# Daphnia magna APZ42_029236 (Putative Ribosomal L1 domain-containing protein)

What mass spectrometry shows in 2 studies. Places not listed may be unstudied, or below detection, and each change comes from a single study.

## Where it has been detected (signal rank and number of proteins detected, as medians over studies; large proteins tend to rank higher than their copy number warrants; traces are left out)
- gut | #1500 of 5000 (1 study)
- whole body | #1700 of 4400 (1 study)
- whole organism | #1600 of 2300 (1 study)